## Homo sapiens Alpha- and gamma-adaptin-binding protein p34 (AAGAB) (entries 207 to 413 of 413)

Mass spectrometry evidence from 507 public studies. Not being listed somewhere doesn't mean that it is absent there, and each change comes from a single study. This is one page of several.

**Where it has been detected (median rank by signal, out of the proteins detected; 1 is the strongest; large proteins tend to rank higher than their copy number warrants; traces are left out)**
KMS-34 cells	#3100 of 4700 (1 study)
iPSC-derived astrocytes	#3700 of 6900 (2 studies, 3500 to 4000)
293T cells (Homo sapiens with Severe acute respiratory syndrome coronavirus 2)	#3900 of 7600 (1 study)
liver endothelial cells	#4100 of 8400 (1 study)
kidney endothelial cells	#4200 of 8500 (1 study)
blastocyst	#3400 of 5800 (1 study)
MRC-5 cells	#3500 of 5900 (1 study)
LM2 cells	#3900 of 7400 (1 study)
breast	#3900 of 7300 (1 study)
MFM223 and MDA-MB-231 cells	#3800 of 6900 (1 study)
Huh7 cells (Homo sapiens with SARS coronavirus)	#3600 of 6500 (1 study)
SET-2 cells	#3500 of 5900 (1 study)
leukemic stem/progenitor cells	#4000 of 7800 (1 study)
293T cells	#4000 of 7600 (1 study)
aortic endothelial cells	#4200 of 8600 (1 study)
SK-BR-3 cells	#3400 of 5700 (2 studies, 3000 to 3900)
RKO cells	#3700 of 6500 (4 studies, 2500 to 4600)
cultured cancer cells	#4200 of 8300 (1 study)
Kasumi-1 cells	#3500 of 5900 (1 study)
Caco-2 cells (Homo sapiens with Severe acute respiratory syndrome coronavirus 2)	#3600 of 5900 (2 studies, 3100 to 4000)
cardiac endothelial cells	#4200 of 8400 (1 study)
pericytes	#3700 of 6500 (1 study)
EOL-1 cells	#3500 of 5900 (1 study)
Mono-Mac-6 cells	#3600 of 6000 (1 study)
CD4+ T cells	#4100 of 7700 (2 studies, 2800 to 5300)
SaOS-2 cells	#3400 of 5400 (2 studies, 2200 to 4600)
MDA-MB-231 cells	#4100 of 7700 (7 studies, 3600 to 6200)
HEL cells	#3400 of 5500 (1 study)
RS4;11 cells	#3600 of 5800 (1 study)
SNU-387 cells	#3700 of 6300 (2 studies, 3200 to 4200)
SW1463 cells	#4300 of 8600 (1 study)
LNCaP cells	#3700 of 6400 (4 studies, 2300 to 4500)
iPSC-derived astrocytes (Homo sapiens with JC polyomavirus)	#4100 of 7600 (1 study)
bronchial epithelial cells (Homo sapiens with Severe acute respiratory syndrome-related coronavirus)	#3500 of 5400 (1 study)
blood neutrophils	#3400 of 5000 (1 study)
embryonic stem cells	#4300 of 8100 (4 studies, 2900 to 4800)
blood outgrowth endothelial cells	#4400 of 8300 (1 study)
ovarian tumor	#4500 of 8900 (1 study)
COR-L24 cells	#4400 of 8500 (1 study)
1321N1 cells	#5000 of 11000 (1 study)
LP-1 cells	#4400 of 8100 (1 study)
OCI-AML5 cells	#3700 of 5900 (1 study)
T24 cells	#3800 of 6100 (2 studies, 1700 to 5900)
prefrontal cortex	#4500 of 8500 (1 study)
Ishikawa cells	#4000 of 6800 (1 study)
HUVEC-CS cells	#3800 of 5900 (1 study)
MIA PaCa-2 cells	#4000 of 6800 (5 studies, 3300 to 4800)
HUVEC	#4200 of 7500 (2 studies, 3900 to 4600)
colon goblet cells	#4000 of 6800 (1 study)
SKOV3-IP1 cells	#3900 of 6300 (1 study)
Ewing sarcoma xenograft tumors (Homo sapiens with Mus musculus)	#3700 of 5600 (1 study)
MOLM-13 cells	#4300 of 7600 (2 studies, 3900 to 4700)
UT-7 cells	#3800 of 5900 (1 study)
dermal fibroblasts	#3800 of 5800 (5 studies, 3200 to 4000)
mesenchymal stem cells	#4300 of 7500 (1 study)
intestinal organoid monolayers (Homo sapiens with microbial community)	#4000 of 6300 (1 study)
MDA-MB-468 cells	#4100 of 6700 (3 studies, 2900 to 5700)
Huh7 cells	#4300 of 7600 (7 studies, 2900 to 6700)
fibroblasts	#3900 of 6000 (2 studies, 3000 to 4700)
OCI-AML2 cells	#3900 of 6100 (1 study)
SIG-M5 cells	#3800 of 5800 (1 study)
enteroids	#4000 of 6300 (1 study)
gastric cancer cell lines	#4400 of 7500 (1 study)
lentoid bodies	#4700 of 8700 (1 study)
SK-MEL-2 cells	#4100 of 6600 (1 study)
ovarian clear cell carcinoma cells	#4000 of 6100 (1 study)
Caco-2 cells	#4300 of 7100 (2 studies, 4000 to 4600)
HFFF2 cells (Homo sapiens with Human betaherpesvirus 5)	#4200 of 6800 (1 study)
mobilized peripheral blood CD34+ cells	#4700 of 8300 (1 study)
iPSC-derived retinal pigment epithelium	#4500 of 7600 (1 study)
GP2d cells	#4100 of 6200 (1 study)
HEL92.1.7 cells	#3900 of 5800 (1 study)
sperm	#4300 of 6800 (2 studies, 3400 to 5100)
KBM-7 cells	#4500 of 7500 (1 study)
Huh7 cells (Homo sapiens with MERS coronavirus)	#4300 of 6900 (1 study)
Huh7 cells (Homo sapiens with Severe acute respiratory syndrome coronavirus 2)	#4500 of 7600 (1 study)
KYSE-270 cells	#4700 of 8300 (1 study)
HepG2 cells	#4700 of 8400 (4 studies, 3600 to 6500)
MDA-MB-231-LM2 cells	#3900 of 5600 (1 study)
GSC456 glioblastoma stem cells	#4400 of 7000 (1 study)
skin fibroblasts	#4500 of 7300 (2 studies, 2800 to 6200)
RC-K8 cells	#4600 of 7800 (1 study)
TT cells	#4700 of 8100 (1 study)
KM12L4a cells	#3900 of 5600 (1 study)
kidney tubular epithelial cells	#5100 of 9200 (1 study)
H441 cells	#4700 of 7700 (2 studies, 4200 to 5200)
iPSC-derived microglia	#4300 of 6500 (1 study)
HFFF-TERT fibroblasts (Homo sapiens with Human betaherpesvirus 5)	#4700 of 7800 (1 study)
glioma stem cells	#5000 of 8500 (2 studies, 4000 to 5900)
urothelial cells (Homo sapiens with BK polyomavirus)	#4700 of 7500 (1 study)
PEO1 cells	#4300 of 6300 (1 study)
lung	#5300 of 9800 (2 studies, 4600 to 6100)
K029A cells	#4400 of 6600 (1 study)
renal proximal tubular epithelial cells (Homo sapiens with BK polyomavirus)	#4700 of 7500 (1 study)
iPSC-derived dopaminergic neurons	#5100 of 8800 (1 study)
placenta barrier model	#4600 of 7200 (1 study)
Ramos cells	#4400 of 6600 (3 studies, 2700 to 4800)
urothelial cells	#4800 of 7500 (1 study)
colorectal tumor	#4900 of 8000 (2 studies, 4300 to 5600)
HFFF-TERT fibroblasts (Homo sapiens with human cytomegalovirus)	#4700 of 7300 (1 study)
MV4-11 cells	#4600 of 7000 (4 studies, 3900 to 5500)
MEG-01 cells	#4800 of 7400 (1 study)
LS180 cells	#5800 of 11000 (1 study)
iPSC-derived neural cells	#5100 of 8300 (1 study)
breast tumor	#4600 of 6700 (1 study)
fibroblasts (Homo sapiens with Murine respirovirus)	#4800 of 7300 (1 study)
SNU-423 cells	#4600 of 6600 (1 study)
fibroblasts (Homo sapiens with human cytomegalovirus)	#4600 of 6600 (1 study)
patient-derived tumoroids	#4600 of 6600 (1 study)
NALM-6 cells	#5100 of 8100 (1 study)
renal proximal tubular epithelial cells	#5000 of 7500 (1 study)
OVCAR-3 cells	#5300 of 8700 (2 studies, 4900 to 5800)
embryoid bodies	#4900 of 7200 (1 study)
head and neck squamous cell carcinoma tumor	#5600 of 9200 (1 study)
medulloblastoma	#5100 of 7700 (2 studies, 4500 to 5700)
colon organoids	#5100 of 7400 (1 study)
Merkel cell carcinoma xenograft tumor (Homo sapiens with Mus musculus)	#6200 of 11000 (1 study)
T-ALL cells	#5200 of 7500 (1 study)
SU.86.86 cells	#5500 of 7900 (1 study)
medulloblastoma tumor	#5800 of 8300 (1 study)
SK-MEL-28 cells	#7100 of 11000 (1 study)

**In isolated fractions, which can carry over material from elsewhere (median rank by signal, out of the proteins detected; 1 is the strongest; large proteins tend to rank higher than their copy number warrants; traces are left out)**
brain white matter, myelin	#900 of 4600 (1 study)
fibroblasts, cytosol	#1800 of 6100 (1 study)

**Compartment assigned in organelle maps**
cytosol	U2OS cells, NCI-H727 cells, Flp-In 293 cells, HEK293 cells, SGBS adipocytes, SGBS preadipocytes, CFBE41o- cells, A549 cells

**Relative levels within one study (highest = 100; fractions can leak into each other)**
BT-20 cells 100, MCF7 cells 83, T47D cells 75, CAL-51 cells 69, down to HCC1143 cells 56
HCC1937 cells 100, MDA-MB-453 cells 92, MDA-MB-468 cells 70, HCC1599 cells 66, down to HCC2157 cells 50
U-937 cells 100, ML-2 cells 95, KG-1 cells 83, KG-1a cells 72, down to ME-1 cells 24
SNU-182 cells 100, Hep3B cells 88, PLC/PRF/5 cells 76, HuH-1 cells 71, down to SNU-387 cells 30
A431 cells 100, NCI-H2030 cells 99, Jurkat cells 81, MCF7 cells 80, down to NCI-H1975 cells 46
Panc 10.05 cells 100, PANC-1 cells 72, MIA PaCa-2 cells 48, HPAC cells 28, down to SW1990 cells 16
K562 cells 100, U2OS cells 97, A549 cells 77, MCF7 cells 72, down to HepG2 cells 14
SNU-182 cells 100, Hep3B cells 88, PLC/PRF/5 cells 76, HuH-1 cells 71, down to PH5CH-LTm cells 28
fractions of neural stem cells: cytosol 100, whole 79, nucleus 26

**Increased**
gemcitabine (20 nM, 24 h) vs untreated, in human A375 melanoma cells: 2.3x (n=3)
gemcitabine plus JNK-IN-8 vs gemcitabine alone, in human A375 melanoma cells: 2.5x (n=3)
EBV infection (2 days) vs uninfected, in primary B cells isolated from human peripheral blood and cultured: 1.9x (n=3)
EBV infection (4 days) vs uninfected, in primary B cells isolated from human peripheral blood and cultured: 2.6x (n=3)
EBV infection (7 days) vs uninfected, in primary B cells isolated from human peripheral blood and cultured: 2.6x (n=3)
EBV infection (14 days) vs uninfected, in primary B cells isolated from human peripheral blood and cultured: 2.7x (n=3)
EBV infection (28 days) vs uninfected, in primary B cells isolated from human peripheral blood and cultured: 2.2x (n=3)
triple-negative breast tumor vs matched adjacent non-tumor tissue, in surgically resected breast tissue from patients with triple-negative breast cancer: 1.9x (n=9)
SARS-CoV-2 infection (24 h) vs mock, in human Calu-3 cells: 1.4x (n=3)
5 µM FRB44 vs untreated, in patient-derived GNS166 glioma stem cells cultured as adherent neural stem cell cultures: 1.9x (n=4)
5 µM FRB56 vs untreated, in patient-derived GNS166 glioma stem cells cultured as adherent neural stem cell cultures: 1.9x (n=4)
auxin-induced UPF1 depletion (24 h) vs DMSO, in human HCT116 cells with auxin-inducible degron-tagged UPF1: 1.5x (n=4)
heat shock vs control, in crude chromatin fraction of human HEK293 cells: 2.4x (n=3)
MG132 vs DMSO in complete medium, in human HEK293T cells: 1.5x (n=4)
MLN4924 vs DMSO in complete medium, in human HEK293T cells: 1.5x (n=4)
MG132 vs DMSO in cysteine-free medium, in human HEK293T cells: 1.6x (n=4)
hepatocellular carcinoma tumor vs adjacent non-tumor tissue, in liver tissue from patients with hepatocellular carcinoma: 1.6x (n=124)
lung tumor vs normal tumor-adjacent tissue, in lung tissue of non-small cell lung cancer patients: 2.6x (n=25)
doxycycline-induced EWSR1-FLI1 knockdown vs untreated, in human MHH-ES-1 Ewing sarcoma cells with doxycycline-inducible EWSR1-FLI1 shRNA: 1.6x (n=3)
IGF1 supplementation vs none, day 3 of differentiation, in primary human myotubes differentiated in culture from skeletal muscle myoblasts in serum-free medium: 2.8x (n=4)
IGF1 supplementation vs none, day 5 of differentiation, in primary human myotubes differentiated in culture from skeletal muscle myoblasts in serum-free medium: 2.4x (n=4)
wheldone (1 µM, 24 h) vs DMSO, in human OV231 ovarian cancer cells: 1.6x (n=3)
48 h after enzymatic dissociation vs undissociated monolayer, in human induced pluripotent stem cell-derived retinal pigment epithelium monolayers: 1.5x (n=3)
MZ1-resistant vs parental, in human SUM159 breast cancer cells: 1.9x (n=4)
1 nM R1881 for 28 h vs DMSO, in human VCaP prostate cancer cells after 2 days in hormone-deprived medium: 1.7x (n=3)

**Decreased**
BRAF-inhibitor-resistant A375R vs parental A375, both DMSO-treated, in BRAF-inhibitor-resistant human A375R melanoma cells selected with PLX4032 vs human A375 melanoma cells: 1.5x (n=4)
SARS-CoV infection vs mock, both vehicle-treated, in primary normal human bronchial epithelial cells (NHBE) grown in culture: 1.5x (n=6)
interferon gamma (600 ng/ml, 48 h) vs DMSO vehicle control, in colorectal cancer patient-derived organoid cells expanded in culture: 2.1x (n=3)
Torin vs DMSO, in cultured human cells (FamC set): 1.4x (n=4)
14 days of differentiation (PBS) vs undifferentiated, in human neural stem cells differentiated in culture for 14 days vs human neural stem cells in culture: 1.6x (n=3)
hypoxia (1% O2, 1 week) vs normoxia (21% O2), in human HEK293 wild-type cells: 1.6x (n=3)
miR-34a vs negative control siRNA, in human HEK293T cells: 1.4x (n=5)
abasic-modified miR-34a vs negative control siRNA, in human HEK293T cells: 1.4x (n=5)
narciclasine (24 h) vs DMSO, in human HMC3 microglial cells: 1.8x (n=3)
Torin2 (24 h) vs DMSO, in human HMC3 microglial cells: 1.6x (n=3)
Ngn2-induced neurons (18 days) vs hiPSCs, in human hiPSC-derived Ngn2-induced neurons vs human hiPSCs: 10x (n=2)
day 60 vs day 5 of maturation, wild type, in human iPSC-derived cardiomyocytes: 18x (n=3)
day 60 vs day 5 of maturation, cTnC D65A mutant, in human iPSC-derived cardiomyocytes: 5.9x (n=3)
day 7 of neuronal differentiation vs undifferentiated iPSCs, in human KOLF2.1J iPSCs differentiated into neurons in culture: 2.2x (n=5)
day 10 of neuronal differentiation vs undifferentiated iPSCs, in human KOLF2.1J iPSCs differentiated into neurons in culture: 1.8x (n=5)
day 14 of neuronal differentiation vs undifferentiated iPSCs, in human KOLF2.1J iPSCs differentiated into neurons in culture: 1.7x (n=5)
day 21 of neuronal differentiation vs undifferentiated iPSCs, in human KOLF2.1J iPSCs differentiated into neurons in culture: 1.8x (n=5)
day 28 of neuronal differentiation vs undifferentiated iPSCs, in human KOLF2.1J iPSCs differentiated into neurons in culture: 1.8x (n=5)
day 3 vs day 0 of doxycycline-induced NGN3 differentiation, in human NGN3-inducible iPSC-derived neurons (NGN3m line) differentiated in culture: 2.1x (n=3)
day 11 of differentiation vs day 0 iPSCs, in human Ff-I01 iPSCs differentiated into hepatocyte-like cells in 2D culture: 1.9x (n=3)
day 13 of differentiation vs day 0 iPSCs, in human Ff-I01 iPSCs differentiated into hepatocyte-like cells in 2D culture: 1.9x (n=3)
apical-out suspension culture vs Matrigel culture, both in differentiation medium for 6 days, in human jejunal enteroids derived from adult stem cells: 1.8x (n=4)
differentiation day 1 (24 h) vs proliferating myoblasts (day -1), in immortalized human KM155C25 skeletal muscle satellite cells: 1.3x (n=3)
5 uM brequinar (24 h) vs DMSO, in human PaTu-8902 pancreatic cancer cells: 1.7x (n=3)
500 nM brequinar (7 days) vs DMSO, in human PaTu-8902 pancreatic cancer cells: 1.5x (n=3)
5 uM brequinar (7 days) vs DMSO, in human PaTu-8902 pancreatic cancer cells: 1.4x (n=3)
day 3 vs day 0 of neuronal induction, 3D culture, in human ReNcell neural stem cells differentiated into neurons: 1.4x (n=2)
day 8 vs day 0 of neuronal induction, 3D culture, in human ReNcell neural stem cells differentiated into neurons: 1.4x (n=2)
day 18 vs day 0 of neuronal induction, 3D culture, in human ReNcell neural stem cells differentiated into neurons: 1.5x (n=2)
KSFM vs MEM culture medium in RWPE-1 cells, in human RWPE-1 benign prostate epithelial cells: 1.9x (n=3)
temozolomide for 6 days vs untreated, in human U251 glioblastoma cells under continuous temozolomide treatment: 4.8x (n=5)
temozolomide for 10 days vs untreated, in human U251 glioblastoma cells under continuous temozolomide treatment: 1.7x (n=5)

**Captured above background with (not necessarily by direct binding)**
wild-type Sec61b pull-down vs control pull-down, in Sec61b pull-downs from human HEK293 cells: 3.9x (n=2)
wild-type Sec61b pull-down with ER stress-inducing drug vs control pull-down, in Sec61b pull-downs from human HEK293 cells: 5.6x (n=2)
PSMA4-BirA* pull-down vs BirA* alone, in streptavidin pull-downs from human HEK293T (Flp-In T-REx 293) cells with tetracycline-induced expression of the biotin ligase BirA*, grown with biotin: 2.4x (n=4)
PSMC2-BirA* pull-down vs BirA* alone, in streptavidin pull-downs from human HEK293T (Flp-In T-REx 293) cells with tetracycline-induced expression of the biotin ligase BirA*, grown with biotin: 3.8x (n=4)
TRMT112-BirA* pull-down vs BirA* alone, in BioID streptavidin pull-downs from human HEK293T cells: 2.9x (n=5)
GPER1-APEX2 proximity labelling vs APEX2-NES control, in streptavidin pull-downs of biotinylated proteins from human HEK293T cells transiently expressing APEX2 fusion proteins: 2.6x (n=3)
GPER1-APEX2 with estradiol vs APEX2-NES control, in streptavidin pull-downs of biotinylated proteins from human HEK293T cells transiently expressing APEX2 fusion proteins: 3x (n=3)
FLAG-USP19 pull-down vs FLAG-MXRA8 pull-down, in anti-FLAG pull-downs from human HEK293T cells: 2.6x (n=4)

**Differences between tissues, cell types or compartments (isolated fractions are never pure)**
membrane/organelle fraction vs cytosol, resting cells, in Homo sapiens CD4+ T cells: 2.5x lower (n=3)
nucleus vs cytoplasm in mock-infected cells, in Homo sapiens cultured cells: 7.7x higher (n=4)
nuclear fraction vs cytoplasmic fraction, in Homo sapiens HEK293F cells: 6.3x lower (n=4)
HT-29 cells vs iPSCs, in Homo sapiens: 2.1x higher (n=3)
Huh-7 Lunet hepatoma cells vs HEK293 cells, in Homo sapiens: 1.8x lower (n=4)
nucleus vs whole cell input, in human neural stem cells: 2.9x lower (n=4)
nucleus vs cytosol, in human neural stem cells: 3.7x lower (n=4)

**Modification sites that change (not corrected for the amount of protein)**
S215 phosphorylation (Q6PD74): 10% serum (10 min) vs untreated, in human HaCaT cells: 30x lower (n=4)
S310 phosphorylation (Q6PD74): CRP-XL (10 µg/ml, 5 min) vs resting, in washed blood platelets from healthy adult volunteers: 1.3x lower (n=5)